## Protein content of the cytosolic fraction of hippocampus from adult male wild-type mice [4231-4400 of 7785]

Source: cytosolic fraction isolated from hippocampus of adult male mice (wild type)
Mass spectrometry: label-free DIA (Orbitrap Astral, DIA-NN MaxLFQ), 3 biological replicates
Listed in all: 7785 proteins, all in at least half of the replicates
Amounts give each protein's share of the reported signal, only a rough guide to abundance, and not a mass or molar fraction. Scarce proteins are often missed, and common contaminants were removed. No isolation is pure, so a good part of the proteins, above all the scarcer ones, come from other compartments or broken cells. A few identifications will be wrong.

4231. Rab26: 7.6 ppm, known location: cytoplasmic vesicle and secretory vesicle membrane
4232. Igf2r: 7.6 ppm, known location: Golgi and endosome membrane
4233. F13a1: 7.6 ppm, known location: cytoplasm and secreted
4234. Sat2: 7.5 ppm, known location: cytoplasm
4235. Fam131b: 7.5 ppm
4236. Ccdc186: 7.5 ppm
4237. Plxnd1: 7.5 ppm, known location: cell membrane and cell projection
4238. Rab40c: 7.5 ppm, known location: cell membrane and cytoplasm
4239. Garnl3: 7.5 ppm
4240. Lrrc4b: 7.5 ppm, known location: membrane and presynaptic cell membrane
4241. Bop1: 7.5 ppm, known location: nucleus and nucleolus
4242. Lamtor4: 7.5 ppm, known location: lysosome
4243. Hsd11b1: 7.5 ppm, known location: endoplasmic reticulum
4244. Map9: 7.5 ppm, known location: cytoplasm and cytoskeleton
4245. Tmem11: 7.5 ppm, known location: mitochondrion
4246. Gpatch1: 7.4 ppm
4247. Chtop: 7.4 ppm, known location: nucleus and nucleolus
4248. Gpr89: 7.4 ppm, known location: Golgi
4249. Ttbk1: 7.4 ppm, known location: cytoplasm
4250. Kcnc1: 7.4 ppm, known location: cell membrane and cell projection
4251. Plppr2: 7.4 ppm, known location: membrane
4252. Cbr4: 7.4 ppm, known location: mitochondrion
4253. Dmac2l: 7.4 ppm, seen in 2 of 3, known location: mitochondrion
4254. Snx7: 7.4 ppm, known location: early endosome membrane
4255. Fuca1: 7.4 ppm, known location: lysosome
4256. Scamp2: 7.4 ppm, known location: Golgi and recycling endosome membrane
4257. Mlc1: 7.4 ppm, known location: membrane and cell membrane
4258. Pmpcb: 7.4 ppm, known location: mitochondrion
4259. Trip11: 7.4 ppm
4260. Ccdc9: 7.4 ppm
4261. Ciao1: 7.4 ppm, known location: cytoplasm
4262. Plekhm2: 7.4 ppm, known location: cytoplasm and lysosome
4263. Mpdz: 7.4 ppm, known location: cell membrane and apical cell membrane
4264. Cdc27: 7.3 ppm, known location: nucleus and cytoplasm
4265. Rnps1: 7.3 ppm, known location: nucleus and cytoplasm
4266. Plekha6: 7.3 ppm
4267. Porcn: 7.3 ppm, known location: endoplasmic reticulum
4268. Lrp1b: 7.3 ppm, known location: membrane
4269. Kgd4: 7.3 ppm, known location: mitochondrion
4270. Pgm5: 7.3 ppm, known location: cell junction and adherens junction
4271. Arl5b: 7.3 ppm
4272. Itpkb: 7.3 ppm
4273. Dapk3: 7.3 ppm, known location: nucleus and pml body
4274. Smpdl3a: 7.3 ppm, known location: secreted
4275. Nup155: 7.3 ppm, known location: nucleus and nuclear pore complex
4276. Itih4: 7.3 ppm, known location: secreted
4277. Mvb12b: 7.3 ppm, known location: endosome and late endosome membrane
4278. Cd2bp2: 7.3 ppm, known location: cytoplasm and nucleus
4279. Rpa2: 7.3 ppm, known location: nucleus and pml body
4280. Hexim1: 7.3 ppm, known location: nucleus and cytoplasm
4281. Eps8: 7.3 ppm, known location: cytoplasm and cell cortex
4282. Esyt2: 7.3 ppm, known location: cell membrane and endoplasmic reticulum
4283. Cnbp: 7.3 ppm, known location: nucleus and cytoplasm
4284. Mturn: 7.3 ppm, known location: cytoplasm
4285. Qtrt1: 7.2 ppm, known location: cytoplasm and mitochondrion
4286. Bbs2: 7.2 ppm, known location: cell projection and cilium membrane
4287. Ppp1r3f: 7.2 ppm, known location: membrane
4288. Eepd1: 7.2 ppm
4289. Xpo4: 7.2 ppm, known location: cytoplasm and nucleus
4290. Numa1: 7.2 ppm, known location: nucleus and nucleoplasm
4291. Rp2: 7.2 ppm, known location: cell membrane and cell projection
4292. Plxnc1: 7.2 ppm, known location: membrane
4293. Fam168a: 7.2 ppm
4294. Atp6v0e2: 7.2 ppm, known location: membrane and cytoplasmic vesicle
4295. Smpd1: 7.2 ppm, known location: lysosome and lipid droplet
4296. Ddx19b: 7.2 ppm
4297. Ift25: 7.2 ppm, known location: cell projection and cilium
4298. Myo1c: 7.2 ppm, known location: cytoplasm and nucleus
4299. Ccdc47: 7.2 ppm, known location: endoplasmic reticulum and rough endoplasmic reticulum membrane
4300. Ssbp1: 7.2 ppm, seen in 2 of 3, known location: mitochondrion
4301. Ppp1r1a: 7.2 ppm
4302. Rasgrp2: 7.1 ppm, known location: cytoplasm and cytosol
4303. Erbin: 7.1 ppm, known location: cell junction and hemidesmosome
4304. Anxa4: 7.1 ppm, known location: zymogen granule membrane
4305. Mta1: 7.1 ppm, known location: nucleus and cytoplasm
4306. Rnf34: 7.1 ppm, known location: cell membrane and endomembrane system
4307. Kyat3: 7.1 ppm
4308. Arhgef18: 7.1 ppm, known location: cytoplasm and cytoskeleton
4309. Dalrd3: 7.1 ppm
4310. Git2: 7.1 ppm
4311. Gfm1: 7.1 ppm, known location: mitochondrion
4312. Foxk2: 7.1 ppm, known location: nucleus and cytoplasm
4313. Kng1: 7.1 ppm, known location: secreted and extracellular space
4314. Auts2: 7.1 ppm, known location: nucleus and cytoplasm
4315. Sec24d: 7.1 ppm
4316. Ppfia4: 7.1 ppm
4317. Gpc5: 7 ppm, known location: cell membrane and secreted
4318. Mtmr6: 7 ppm, known location: cytoplasm and endoplasmic reticulum
4319. Cdk7: 7 ppm, known location: nucleus and cytoplasm
4320. Ago3: 7 ppm, known location: cytoplasm and p-body
4321. Clns1a: 7 ppm, known location: cytoplasm and cytosol
4322. Gpr37: 7 ppm, known location: cell projection and dendrite
4323. Fbxl20: 7 ppm, known location: cytoplasm
4324. Frmd8: 7 ppm, known location: cytoplasm and cytosol
4325. Sorcs1: 7 ppm, known location: membrane
4326. Manbal: 7 ppm, known location: membrane
4327. Impdh1: 7 ppm, known location: cytoplasm and nucleus
4328. Tax1bp1: 7 ppm, known location: cytoplasm and mitochondrion
4329. Emc7: 7 ppm, known location: endoplasmic reticulum
4330. Tenm4: 7 ppm, known location: cell membrane and cell projection
4331. Srp9: 7 ppm, known location: cytoplasm
4332. Lsm1: 7 ppm, known location: cytoplasm and p-body
4333. Mapkapk5: 7 ppm, known location: cytoplasm and nucleus
4334. Stx17: 7 ppm, known location: endoplasmic reticulum and smooth endoplasmic reticulum membrane
4335. Pes1: 7 ppm, known location: nucleus and nucleolus
4336. Tatdn1: 7 ppm, known location: nucleus
4337. Trub1: 6.9 ppm, known location: nucleus and cytoplasm
4338. Gid4: 6.9 ppm
4339. Ap4e1: 6.9 ppm, known location: Golgi
4340. Mccc1: 6.9 ppm, known location: mitochondrion
4341. Ugcg: 6.9 ppm, known location: Golgi
4342. Hapln3: 6.9 ppm, known location: secreted and extracellular space
4343. Rrm1: 6.9 ppm, known location: cytoplasm
4344. Eml6: 6.9 ppm, known location: cytoplasm and cytoskeleton
4345. Pla2g6: 6.9 ppm, known location: cytoplasm and cell membrane
4346. Rpgr: 6.9 ppm, known location: Golgi and cytoplasm
4347. Sap30bp: 6.9 ppm, known location: nucleus
4348. Mfn2: 6.9 ppm, known location: mitochondrion
4349. Fibcd1: 6.8 ppm, known location: membrane
4350. Fem1c: 6.8 ppm
4351. Nid2: 6.8 ppm, seen in 2 of 3, known location: secreted and extracellular space
4352. Ahsa2: 6.8 ppm
4353. Hsdl2: 6.8 ppm, known location: peroxisome and mitochondrion
4354. Znf330: 6.8 ppm, known location: nucleus and nucleolus
4355. Kdsr: 6.8 ppm, known location: endoplasmic reticulum
4356. Ube2j1: 6.8 ppm, known location: endoplasmic reticulum
4357. Cpox: 6.8 ppm, known location: mitochondrion
4358. Galt: 6.8 ppm
4359. Nup153: 6.8 ppm, known location: nucleus and nuclear pore complex
4360. Scfd2: 6.8 ppm
4361. Ptdss1: 6.8 ppm, known location: endoplasmic reticulum
4362. Serinc5: 6.8 ppm, known location: cell membrane
4363. Parva: 6.8 ppm, known location: cell junction and focal adhesion
4364. Stard3nl: 6.8 ppm, known location: late endosome membrane
4365. Naa30: 6.8 ppm, known location: cytoplasm and nucleus
4366. Renbp: 6.8 ppm
4367. Spock1: 6.8 ppm, known location: secreted and extracellular space
4368. C2cd5: 6.8 ppm, known location: cytoplasmic vesicle membrane and cytoplasm
4369. Robo2: 6.8 ppm, known location: membrane
4370. Szt2: 6.8 ppm, known location: lysosome and peroxisome
4371. Dnal4: 6.7 ppm, known location: cytoplasm and cytoskeleton
4372. Sec24a: 6.7 ppm, known location: cytoplasmic vesicle and copii-coated vesicle membrane
4373. Tnk2: 6.7 ppm, known location: cell membrane and nucleus
4374. Ttc33: 6.7 ppm
4375. Bcat2: 6.7 ppm, known location: mitochondrion
4376. Plcb4: 6.7 ppm
4377. Chmp2b: 6.7 ppm, known location: cytoplasm and cytosol
4378. Ssr1: 6.7 ppm, known location: endoplasmic reticulum
4379. Crlf3: 6.7 ppm, known location: cytoplasm
4380. Ypel5: 6.7 ppm, known location: nucleus and cytoplasm
4381. Itgb8: 6.7 ppm, known location: cell membrane
4382. Fez1: 6.6 ppm, known location: cytoplasm and cytoskeleton
4383. Slc6a9: 6.6 ppm, known location: cell membrane
4384. Mmab: 6.6 ppm, seen in 2 of 3, known location: mitochondrion
4385. Cntnap5a: 6.6 ppm, known location: membrane
4386. Slc39a12: 6.6 ppm, known location: membrane
4387. Itgb2: 6.6 ppm, known location: cell membrane and membrane raft
4388. Bbs1: 6.6 ppm, known location: cell projection and cilium membrane
4389. Nyap1: 6.6 ppm
4390. Erbb4: 6.6 ppm, known location: cell membrane and nucleus
4391. Pdpr: 6.6 ppm, seen in 2 of 3, known location: mitochondrion
4392. Ubash3b: 6.6 ppm, known location: cytoplasm and nucleus
4393. Pcdh9: 6.6 ppm
4394. Pml: 6.6 ppm, known location: nucleus and nucleoplasm
4395. Snx18: 6.6 ppm, known location: endomembrane system and endosome membrane
4396. Bscl2: 6.6 ppm, known location: endoplasmic reticulum and lipid droplet
4397. Plxnb1: 6.6 ppm, known location: cell membrane
4398. Flrt3: 6.5 ppm, known location: cell membrane and presynaptic cell membrane
4399. Atad1: 6.5 ppm, known location: mitochondrion and peroxisome
4400. Fam171a2: 6.5 ppm, known location: membrane